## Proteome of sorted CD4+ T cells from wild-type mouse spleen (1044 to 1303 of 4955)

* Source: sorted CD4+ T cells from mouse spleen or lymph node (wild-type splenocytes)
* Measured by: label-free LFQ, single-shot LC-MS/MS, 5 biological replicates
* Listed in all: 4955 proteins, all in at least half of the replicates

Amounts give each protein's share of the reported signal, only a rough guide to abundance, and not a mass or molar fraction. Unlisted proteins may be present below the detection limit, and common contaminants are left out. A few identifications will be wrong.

{"rank": 1044, "gene_name": "Tial1", "share (%)": 0.016, "found_in": "5/5"}
{"rank": 1045, "gene_name": "Prpf6", "share (%)": 0.015, "found_in": "5/5"}
{"rank": 1046, "gene_name": "Ubqln1", "share (%)": 0.015, "found_in": "5/5"}
{"rank": 1047, "gene_name": "Rpl34", "share (%)": 0.015, "found_in": "5/5"}
{"rank": 1048, "gene_name": "Inpp1", "share (%)": 0.015, "found_in": "5/5"}
{"rank": 1049, "gene_name": "Sec13", "share (%)": 0.015, "found_in": "5/5"}
{"rank": 1050, "gene_name": "Npm3", "share (%)": 0.015, "found_in": "5/5"}
{"rank": 1051, "gene_name": "Ankfy1", "share (%)": 0.015, "found_in": "5/5"}
{"rank": 1052, "gene_name": "Ddx23", "share (%)": 0.015, "found_in": "5/5"}
{"rank": 1053, "gene_name": "Iars1", "share (%)": 0.015, "found_in": "5/5"}
{"rank": 1054, "gene_name": "Lsm6", "share (%)": 0.015, "found_in": "5/5"}
{"rank": 1055, "gene_name": "Ripor2", "share (%)": 0.015, "found_in": "5/5"}
{"rank": 1056, "gene_name": "Xrcc5", "share (%)": 0.015, "found_in": "5/5"}
{"rank": 1057, "gene_name": "Septin2", "share (%)": 0.015, "found_in": "5/5"}
{"rank": 1058, "gene_name": "Tpp1", "share (%)": 0.015, "found_in": "5/5"}
{"rank": 1059, "gene_name": "Fnbp1", "share (%)": 0.015, "found_in": "5/5"}
{"rank": 1060, "gene_name": "Snx1", "share (%)": 0.015, "found_in": "5/5"}
{"rank": 1061, "gene_name": "Eif3j1/Eif3j2", "share (%)": 0.015, "found_in": "5/5"}
{"rank": 1062, "gene_name": "Grhpr", "share (%)": 0.015, "found_in": "5/5"}
{"rank": 1063, "gene_name": "Nars1", "share (%)": 0.015, "found_in": "5/5"}
{"rank": 1064, "gene_name": "Nedd8", "share (%)": 0.015, "found_in": "5/5"}
{"rank": 1065, "gene_name": "Wdr12", "share (%)": 0.015, "found_in": "5/5"}
{"rank": 1066, "gene_name": "Ctcf", "share (%)": 0.015, "found_in": "5/5"}
{"rank": 1067, "gene_name": "Ago2", "share (%)": 0.015, "found_in": "5/5"}
{"rank": 1068, "gene_name": "Satb1", "share (%)": 0.015, "found_in": "5/5"}
{"rank": 1069, "gene_name": "Qdpr", "share (%)": 0.015, "found_in": "5/5"}
{"rank": 1070, "gene_name": "Ikzf3", "share (%)": 0.015, "found_in": "5/5"}
{"rank": 1071, "gene_name": "Dnajc7", "share (%)": 0.015, "found_in": "5/5"}
{"rank": 1072, "gene_name": "Gpd2", "share (%)": 0.015, "found_in": "5/5"}
{"rank": 1073, "gene_name": "Pip4k2a", "share (%)": 0.015, "found_in": "5/5"}
{"rank": 1074, "gene_name": "Septin11", "share (%)": 0.015, "found_in": "5/5"}
{"rank": 1075, "gene_name": "Rac1/Rac3", "share (%)": 0.015, "found_in": "5/5"}
{"rank": 1076, "gene_name": "Cbfb", "share (%)": 0.015, "found_in": "5/5"}
{"rank": 1077, "gene_name": "Sar1a", "share (%)": 0.015, "found_in": "5/5"}
{"rank": 1078, "gene_name": "Dync1li1", "share (%)": 0.015, "found_in": "5/5"}
{"rank": 1079, "gene_name": "Srp72", "share (%)": 0.015, "found_in": "5/5"}
{"rank": 1080, "gene_name": "Samm50", "share (%)": 0.015, "found_in": "5/5"}
{"rank": 1081, "gene_name": "Xpo5", "share (%)": 0.015, "found_in": "5/5"}
{"rank": 1082, "gene_name": "Nfkb2", "share (%)": 0.014, "found_in": "5/5"}
{"rank": 1083, "gene_name": "Pmpca", "share (%)": 0.014, "found_in": "5/5"}
{"rank": 1084, "gene_name": "Rpn2", "share (%)": 0.014, "found_in": "5/5"}
{"rank": 1085, "gene_name": "Thop1", "share (%)": 0.014, "found_in": "5/5"}
{"rank": 1086, "gene_name": "Capn2", "share (%)": 0.014, "found_in": "5/5"}
{"rank": 1087, "gene_name": "Blvrb", "share (%)": 0.014, "found_in": "5/5"}
{"rank": 1088, "gene_name": "Ranbp3", "share (%)": 0.014, "found_in": "5/5"}
{"rank": 1089, "gene_name": "Pcmt1", "share (%)": 0.014, "found_in": "5/5"}
{"rank": 1090, "gene_name": "Cops5", "share (%)": 0.014, "found_in": "5/5"}
{"rank": 1091, "gene_name": "Rae1", "share (%)": 0.014, "found_in": "5/5"}
{"rank": 1092, "gene_name": "Parvg", "share (%)": 0.014, "found_in": "5/5"}
{"rank": 1093, "gene_name": "Lrrfip1", "share (%)": 0.014, "found_in": "5/5"}
{"rank": 1094, "gene_name": "Cast", "share (%)": 0.014, "found_in": "5/5"}
{"rank": 1095, "gene_name": "Rdx", "share (%)": 0.014, "found_in": "5/5"}
{"rank": 1096, "gene_name": "Prkd2", "share (%)": 0.014, "found_in": "5/5"}
{"rank": 1097, "gene_name": "Nup107", "share (%)": 0.014, "found_in": "5/5"}
{"rank": 1098, "gene_name": "Csde1", "share (%)": 0.014, "found_in": "5/5"}
{"rank": 1099, "gene_name": "Eif2s2", "share (%)": 0.014, "found_in": "5/5"}
{"rank": 1100, "gene_name": "Aco1", "share (%)": 0.014, "found_in": "5/5"}
{"rank": 1101, "gene_name": "Adprh", "share (%)": 0.014, "found_in": "5/5"}
{"rank": 1102, "gene_name": "Lrba", "share (%)": 0.014, "found_in": "5/5"}
{"rank": 1103, "gene_name": "Osgep", "share (%)": 0.014, "found_in": "5/5"}
{"rank": 1104, "gene_name": "Naa50", "share (%)": 0.014, "found_in": "5/5"}
{"rank": 1105, "gene_name": "Hdgfl2", "share (%)": 0.014, "found_in": "5/5"}
{"rank": 1106, "gene_name": "Nup50", "share (%)": 0.014, "found_in": "5/5"}
{"rank": 1107, "gene_name": "Epx", "share (%)": 0.014, "found_in": "5/5"}
{"rank": 1108, "gene_name": "Rassf2", "share (%)": 0.014, "found_in": "5/5"}
{"rank": 1109, "gene_name": "Smarcd2", "share (%)": 0.014, "found_in": "5/5"}
{"rank": 1110, "gene_name": "Sympk", "share (%)": 0.014, "found_in": "5/5"}
{"rank": 1111, "gene_name": "Cherp", "share (%)": 0.014, "found_in": "5/5"}
{"rank": 1112, "gene_name": "Stk10", "share (%)": 0.014, "found_in": "5/5"}
{"rank": 1113, "gene_name": "Scin", "share (%)": 0.014, "found_in": "5/5"}
{"rank": 1114, "gene_name": "Myh14", "share (%)": 0.014, "found_in": "5/5"}
{"rank": 1115, "gene_name": "Mat2b", "share (%)": 0.014, "found_in": "5/5"}
{"rank": 1116, "gene_name": "Ap2a2", "share (%)": 0.014, "found_in": "5/5"}
{"rank": 1117, "gene_name": "Cnp", "share (%)": 0.014, "found_in": "5/5"}
{"rank": 1118, "gene_name": "Rpa3", "share (%)": 0.014, "found_in": "5/5"}
{"rank": 1119, "gene_name": "Arpc5l", "share (%)": 0.014, "found_in": "5/5"}
{"rank": 1120, "gene_name": "Eif4e", "share (%)": 0.014, "found_in": "5/5"}
{"rank": 1121, "gene_name": "Rpl35a", "share (%)": 0.014, "found_in": "5/5"}
{"rank": 1122, "gene_name": "Wdr5", "share (%)": 0.014, "found_in": "5/5"}
{"rank": 1123, "gene_name": "Ilkap", "share (%)": 0.014, "found_in": "5/5"}
{"rank": 1124, "gene_name": "Isoc1", "share (%)": 0.014, "found_in": "5/5"}
{"rank": 1125, "gene_name": "Aifm1", "share (%)": 0.014, "found_in": "5/5"}
{"rank": 1126, "gene_name": "Snrpb2", "share (%)": 0.014, "found_in": "5/5"}
{"rank": 1127, "gene_name": "Abce1", "share (%)": 0.014, "found_in": "5/5"}
{"rank": 1128, "gene_name": "Prps1", "share (%)": 0.014, "found_in": "5/5"}
{"rank": 1129, "gene_name": "Hibch", "share (%)": 0.014, "found_in": "5/5"}
{"rank": 1130, "gene_name": "QNG1", "share (%)": 0.014, "found_in": "5/5"}
{"rank": 1131, "gene_name": "Dffa", "share (%)": 0.013, "found_in": "5/5"}
{"rank": 1132, "gene_name": "Lonp1", "share (%)": 0.013, "found_in": "5/5"}
{"rank": 1133, "gene_name": "Decr1", "share (%)": 0.013, "found_in": "5/5"}
{"rank": 1134, "gene_name": "Aak1", "share (%)": 0.013, "found_in": "5/5"}
{"rank": 1135, "gene_name": "Acot7", "share (%)": 0.013, "found_in": "5/5"}
{"rank": 1136, "gene_name": "Ppp1cb", "share (%)": 0.013, "found_in": "5/5"}
{"rank": 1137, "gene_name": "Nucb1", "share (%)": 0.013, "found_in": "5/5"}
{"rank": 1138, "gene_name": "Ablim1", "share (%)": 0.013, "found_in": "5/5"}
{"rank": 1139, "gene_name": "Atrx", "share (%)": 0.013, "found_in": "5/5"}
{"rank": 1140, "gene_name": "Srsf5", "share (%)": 0.013, "found_in": "5/5"}
{"rank": 1141, "gene_name": "Gnpda1", "share (%)": 0.013, "found_in": "5/5"}
{"rank": 1142, "gene_name": "Ikbkb", "share (%)": 0.013, "found_in": "5/5"}
{"rank": 1143, "gene_name": "Gpd1l", "share (%)": 0.013, "found_in": "5/5"}
{"rank": 1144, "gene_name": "Vwa5a", "share (%)": 0.013, "found_in": "5/5"}
{"rank": 1145, "gene_name": "Ppp1r18", "share (%)": 0.013, "found_in": "5/5"}
{"rank": 1146, "gene_name": "Kdsr", "share (%)": 0.013, "found_in": "5/5"}
{"rank": 1147, "gene_name": "Smarcc1", "share (%)": 0.013, "found_in": "5/5"}
{"rank": 1148, "gene_name": "Mical1", "share (%)": 0.013, "found_in": "5/5"}
{"rank": 1149, "gene_name": "Naa15", "share (%)": 0.013, "found_in": "5/5"}
{"rank": 1150, "gene_name": "Ttc38", "share (%)": 0.013, "found_in": "5/5"}
{"rank": 1151, "gene_name": "Ndufa2", "share (%)": 0.013, "found_in": "5/5"}
{"rank": 1152, "gene_name": "Skap1", "share (%)": 0.013, "found_in": "5/5"}
{"rank": 1153, "gene_name": "Ppa2", "share (%)": 0.013, "found_in": "5/5"}
{"rank": 1154, "gene_name": "Gbp7", "share (%)": 0.013, "found_in": "5/5"}
{"rank": 1155, "gene_name": "Rps29", "share (%)": 0.013, "found_in": "5/5"}
{"rank": 1156, "gene_name": "Arrb2", "share (%)": 0.013, "found_in": "5/5"}
{"rank": 1157, "gene_name": "Gna13", "share (%)": 0.013, "found_in": "5/5"}
{"rank": 1158, "gene_name": "Pdlim5", "share (%)": 0.013, "found_in": "5/5"}
{"rank": 1159, "gene_name": "Eif1a", "share (%)": 0.013, "found_in": "5/5"}
{"rank": 1160, "gene_name": "Sipa1", "share (%)": 0.013, "found_in": "5/5"}
{"rank": 1161, "gene_name": "Txnrd1", "share (%)": 0.013, "found_in": "5/5"}
{"rank": 1162, "gene_name": "Tcf7", "share (%)": 0.013, "found_in": "5/5"}
{"rank": 1163, "gene_name": "Sfn", "share (%)": 0.013, "found_in": "5/5"}
{"rank": 1164, "gene_name": "Psat1", "share (%)": 0.013, "found_in": "5/5"}
{"rank": 1165, "gene_name": "Seh1l", "share (%)": 0.013, "found_in": "5/5"}
{"rank": 1166, "gene_name": "Metap2", "share (%)": 0.013, "found_in": "5/5"}
{"rank": 1167, "gene_name": "Arhgap25", "share (%)": 0.013, "found_in": "5/5"}
{"rank": 1168, "gene_name": "Ccm2", "share (%)": 0.013, "found_in": "5/5"}
{"rank": 1169, "gene_name": "Smarca4", "share (%)": 0.013, "found_in": "5/5"}
{"rank": 1170, "gene_name": "Abi1", "share (%)": 0.013, "found_in": "5/5"}
{"rank": 1171, "gene_name": "Hexa", "share (%)": 0.013, "found_in": "5/5"}
{"rank": 1172, "gene_name": "Edc4", "share (%)": 0.013, "found_in": "5/5"}
{"rank": 1173, "gene_name": "Msh2", "share (%)": 0.013, "found_in": "5/5"}
{"rank": 1174, "gene_name": "Sec23b", "share (%)": 0.013, "found_in": "5/5"}
{"rank": 1175, "gene_name": "Nt5c3a", "share (%)": 0.013, "found_in": "5/5"}
{"rank": 1176, "gene_name": "Luc7l3", "share (%)": 0.013, "found_in": "5/5"}
{"rank": 1177, "gene_name": "Huwe1", "share (%)": 0.013, "found_in": "5/5"}
{"rank": 1178, "gene_name": "Akr1a1", "share (%)": 0.013, "found_in": "5/5"}
{"rank": 1179, "gene_name": "Smarce1", "share (%)": 0.013, "found_in": "5/5"}
{"rank": 1180, "gene_name": "S100a13", "share (%)": 0.013, "found_in": "5/5"}
{"rank": 1181, "gene_name": "Poldip3", "share (%)": 0.013, "found_in": "5/5"}
{"rank": 1182, "gene_name": "Dock11", "share (%)": 0.013, "found_in": "5/5"}
{"rank": 1183, "gene_name": "Ugp2", "share (%)": 0.013, "found_in": "5/5"}
{"rank": 1184, "gene_name": "Mdp1", "share (%)": 0.013, "found_in": "5/5"}
{"rank": 1185, "gene_name": "Sh2d1a", "share (%)": 0.013, "found_in": "5/5"}
{"rank": 1186, "gene_name": "Nampt", "share (%)": 0.013, "found_in": "5/5"}
{"rank": 1187, "gene_name": "Cpne3", "share (%)": 0.013, "found_in": "5/5"}
{"rank": 1188, "gene_name": "Etfdh", "share (%)": 0.013, "found_in": "5/5"}
{"rank": 1189, "gene_name": "Timm13", "share (%)": 0.013, "found_in": "5/5"}
{"rank": 1190, "gene_name": "Cryl1", "share (%)": 0.013, "found_in": "5/5"}
{"rank": 1191, "gene_name": "Ndufs5", "share (%)": 0.013, "found_in": "5/5"}
{"rank": 1192, "gene_name": "Actr1b", "share (%)": 0.013, "found_in": "5/5"}
{"rank": 1193, "gene_name": "Adss2", "share (%)": 0.013, "found_in": "5/5"}
{"rank": 1194, "gene_name": "Mtco2", "share (%)": 0.013, "found_in": "5/5"}
{"rank": 1195, "gene_name": "Ndufs6", "share (%)": 0.012, "found_in": "5/5"}
{"rank": 1196, "gene_name": "Ptpn1", "share (%)": 0.012, "found_in": "5/5"}
{"rank": 1197, "gene_name": "Agfg1", "share (%)": 0.012, "found_in": "5/5"}
{"rank": 1198, "gene_name": "Eef1e1", "share (%)": 0.012, "found_in": "5/5"}
{"rank": 1199, "gene_name": "Prdx4", "share (%)": 0.012, "found_in": "5/5"}
{"rank": 1200, "gene_name": "Dgkz", "share (%)": 0.012, "found_in": "5/5"}
{"rank": 1201, "gene_name": "Pycr2", "share (%)": 0.012, "found_in": "5/5"}
{"rank": 1202, "gene_name": "Sf3b6", "share (%)": 0.012, "found_in": "5/5"}
{"rank": 1203, "gene_name": "Celf1", "share (%)": 0.012, "found_in": "5/5"}
{"rank": 1204, "gene_name": "Timm8a1", "share (%)": 0.012, "found_in": "5/5"}
{"rank": 1205, "gene_name": "Ctps2", "share (%)": 0.012, "found_in": "5/5"}
{"rank": 1206, "gene_name": "Cope", "share (%)": 0.012, "found_in": "5/5"}
{"rank": 1207, "gene_name": "Shmt1", "share (%)": 0.012, "found_in": "5/5"}
{"rank": 1208, "gene_name": "Map2k1", "share (%)": 0.012, "found_in": "5/5"}
{"rank": 1209, "gene_name": "Sap18", "share (%)": 0.012, "found_in": "5/5"}
{"rank": 1210, "gene_name": "Stk26", "share (%)": 0.012, "found_in": "5/5"}
{"rank": 1211, "gene_name": "Yy1", "share (%)": 0.012, "found_in": "5/5"}
{"rank": 1212, "gene_name": "Anxa1", "share (%)": 0.012, "found_in": "5/5"}
{"rank": 1213, "gene_name": "Ube2m", "share (%)": 0.012, "found_in": "5/5"}
{"rank": 1214, "gene_name": "Ckb", "share (%)": 0.012, "found_in": "5/5"}
{"rank": 1215, "gene_name": "Vps26b", "share (%)": 0.012, "found_in": "5/5"}
{"rank": 1216, "gene_name": "Prkag1", "share (%)": 0.012, "found_in": "5/5"}
{"rank": 1217, "gene_name": "Gps1", "share (%)": 0.012, "found_in": "5/5"}
{"rank": 1218, "gene_name": "Rnmt", "share (%)": 0.012, "found_in": "5/5"}
{"rank": 1219, "gene_name": "Xpo7", "share (%)": 0.012, "found_in": "5/5"}
{"rank": 1220, "gene_name": "Chchd3", "share (%)": 0.012, "found_in": "5/5"}
{"rank": 1221, "gene_name": "Ap1g1", "share (%)": 0.012, "found_in": "5/5"}
{"rank": 1222, "gene_name": "Riox2", "share (%)": 0.012, "found_in": "5/5"}
{"rank": 1223, "gene_name": "Ahcyl2", "share (%)": 0.012, "found_in": "5/5"}
{"rank": 1224, "gene_name": "Ints3", "share (%)": 0.012, "found_in": "5/5"}
{"rank": 1225, "gene_name": "Flii", "share (%)": 0.012, "found_in": "5/5"}
{"rank": 1226, "gene_name": "Pdlim2", "share (%)": 0.012, "found_in": "5/5"}
{"rank": 1227, "gene_name": "Ppp6r3", "share (%)": 0.012, "found_in": "5/5"}
{"rank": 1228, "gene_name": "Pitrm1", "share (%)": 0.012, "found_in": "5/5"}
{"rank": 1229, "gene_name": "Eml2", "share (%)": 0.012, "found_in": "5/5"}
{"rank": 1230, "gene_name": "Naxe", "share (%)": 0.012, "found_in": "5/5"}
{"rank": 1231, "gene_name": "Snx6", "share (%)": 0.012, "found_in": "5/5"}
{"rank": 1232, "gene_name": "Nup214", "share (%)": 0.012, "found_in": "5/5"}
{"rank": 1233, "gene_name": "Epb41", "share (%)": 0.012, "found_in": "5/5"}
{"rank": 1234, "gene_name": "Xpnpep1", "share (%)": 0.012, "found_in": "5/5"}
{"rank": 1235, "gene_name": "Tpd52l2", "share (%)": 0.012, "found_in": "5/5"}
{"rank": 1236, "gene_name": "Pcnp", "share (%)": 0.012, "found_in": "5/5"}
{"rank": 1237, "gene_name": "Eml4", "share (%)": 0.012, "found_in": "5/5"}
{"rank": 1238, "gene_name": "Nploc4", "share (%)": 0.012, "found_in": "5/5"}
{"rank": 1239, "gene_name": "Rbm10", "share (%)": 0.012, "found_in": "5/5"}
{"rank": 1240, "gene_name": "Aldh4a1", "share (%)": 0.012, "found_in": "5/5"}
{"rank": 1241, "gene_name": "Camk2d", "share (%)": 0.012, "found_in": "5/5"}
{"rank": 1242, "gene_name": "Cstf1", "share (%)": 0.012, "found_in": "5/5"}
{"rank": 1243, "gene_name": "Rsl1d1", "share (%)": 0.012, "found_in": "5/5"}
{"rank": 1244, "gene_name": "Inpp5b", "share (%)": 0.012, "found_in": "5/5"}
{"rank": 1245, "gene_name": "Nit1", "share (%)": 0.012, "found_in": "5/5"}
{"rank": 1246, "gene_name": "Acap1", "share (%)": 0.012, "found_in": "5/5"}
{"rank": 1247, "gene_name": "Rrm1", "share (%)": 0.011, "found_in": "5/5"}
{"rank": 1248, "gene_name": "Asl", "share (%)": 0.011, "found_in": "5/5"}
{"rank": 1249, "gene_name": "Polr2h", "share (%)": 0.011, "found_in": "5/5"}
{"rank": 1250, "gene_name": "Dnah14", "share (%)": 0.011, "found_in": "4/5"}
{"rank": 1251, "gene_name": "Ybx1", "share (%)": 0.011, "found_in": "5/5"}
{"rank": 1252, "gene_name": "Srp68", "share (%)": 0.011, "found_in": "5/5"}
{"rank": 1253, "gene_name": "Zc3hav1", "share (%)": 0.011, "found_in": "5/5"}
{"rank": 1254, "gene_name": "Ppp1r8", "share (%)": 0.011, "found_in": "5/5"}
{"rank": 1255, "gene_name": "Lap3", "share (%)": 0.011, "found_in": "5/5"}
{"rank": 1256, "gene_name": "Atp5mg", "share (%)": 0.011, "found_in": "5/5"}
{"rank": 1257, "gene_name": "Scly", "share (%)": 0.011, "found_in": "5/5"}
{"rank": 1258, "gene_name": "Ifi35", "share (%)": 0.011, "found_in": "5/5"}
{"rank": 1259, "gene_name": "Tor1aip1", "share (%)": 0.011, "found_in": "5/5"}
{"rank": 1260, "gene_name": "Rab5c", "share (%)": 0.011, "found_in": "5/5"}
{"rank": 1261, "gene_name": "Pstpip1", "share (%)": 0.011, "found_in": "5/5"}
{"rank": 1262, "gene_name": "Txndc17", "share (%)": 0.011, "found_in": "5/5"}
{"rank": 1263, "gene_name": "Eif4g2", "share (%)": 0.011, "found_in": "5/5"}
{"rank": 1264, "gene_name": "Nup62", "share (%)": 0.011, "found_in": "5/5"}
{"rank": 1265, "gene_name": "Nif3l1", "share (%)": 0.011, "found_in": "5/5"}
{"rank": 1266, "gene_name": "Atp5f1e", "share (%)": 0.011, "found_in": "4/5"}
{"rank": 1267, "gene_name": "Ncoa5", "share (%)": 0.011, "found_in": "5/5"}
{"rank": 1268, "gene_name": "Cggbp1", "share (%)": 0.011, "found_in": "5/5"}
{"rank": 1269, "gene_name": "Nek7", "share (%)": 0.011, "found_in": "5/5"}
{"rank": 1270, "gene_name": "Ubr4", "share (%)": 0.011, "found_in": "5/5"}
{"rank": 1271, "gene_name": "Cmtr1", "share (%)": 0.011, "found_in": "5/5"}
{"rank": 1272, "gene_name": "Pafah1b3", "share (%)": 0.011, "found_in": "5/5"}
{"rank": 1273, "gene_name": "Dnttip2", "share (%)": 0.011, "found_in": "5/5"}
{"rank": 1274, "gene_name": "Caprin1", "share (%)": 0.011, "found_in": "5/5"}
{"rank": 1275, "gene_name": "Pafah1b2", "share (%)": 0.011, "found_in": "5/5"}
{"rank": 1276, "gene_name": "Sash3", "share (%)": 0.011, "found_in": "5/5"}
{"rank": 1277, "gene_name": "Mob4", "share (%)": 0.011, "found_in": "5/5"}
{"rank": 1278, "gene_name": "Nolc1", "share (%)": 0.011, "found_in": "5/5"}
{"rank": 1279, "gene_name": "Oxsr1", "share (%)": 0.011, "found_in": "5/5"}
{"rank": 1280, "gene_name": "Psmb6", "share (%)": 0.011, "found_in": "5/5"}
{"rank": 1281, "gene_name": "Ndufa12", "share (%)": 0.011, "found_in": "5/5"}
{"rank": 1282, "gene_name": "Tnfaip8l2", "share (%)": 0.011, "found_in": "5/5"}
{"rank": 1283, "gene_name": "Pdap1", "share (%)": 0.011, "found_in": "5/5"}
{"rank": 1284, "gene_name": "Ube2k", "share (%)": 0.011, "found_in": "5/5"}
{"rank": 1285, "gene_name": "Mcts1", "share (%)": 0.011, "found_in": "5/5"}
{"rank": 1286, "gene_name": "Ctnnbl1", "share (%)": 0.011, "found_in": "5/5"}
{"rank": 1287, "gene_name": "Rasgrp2", "share (%)": 0.011, "found_in": "5/5"}
{"rank": 1288, "gene_name": "Gmppb", "share (%)": 0.011, "found_in": "5/5"}
{"rank": 1289, "gene_name": "Rela", "share (%)": 0.011, "found_in": "5/5"}
{"rank": 1290, "gene_name": "Ppil1", "share (%)": 0.011, "found_in": "5/5"}
{"rank": 1291, "gene_name": "Rab6a", "share (%)": 0.011, "found_in": "5/5"}
{"rank": 1292, "gene_name": "Scfd1", "share (%)": 0.011, "found_in": "5/5"}
{"rank": 1293, "gene_name": "Dnajb11", "share (%)": 0.011, "found_in": "5/5"}
{"rank": 1294, "gene_name": "Stat6", "share (%)": 0.011, "found_in": "5/5"}
{"rank": 1295, "gene_name": "Nrdc", "share (%)": 0.011, "found_in": "5/5"}
{"rank": 1296, "gene_name": "Bcl11b", "share (%)": 0.011, "found_in": "5/5"}
{"rank": 1297, "gene_name": "Nup37", "share (%)": 0.011, "found_in": "5/5"}
{"rank": 1298, "gene_name": "Srrm1", "share (%)": 0.011, "found_in": "5/5"}
{"rank": 1299, "gene_name": "Ppih", "share (%)": 0.011, "found_in": "5/5"}
{"rank": 1300, "gene_name": "Plcg1", "share (%)": 0.011, "found_in": "5/5"}
{"rank": 1301, "gene_name": "Pik3r1", "share (%)": 0.011, "found_in": "5/5"}
{"rank": 1302, "gene_name": "Gak", "share (%)": 0.011, "found_in": "5/5"}
{"rank": 1303, "gene_name": "Lsm4", "share (%)": 0.011, "found_in": "5/5"}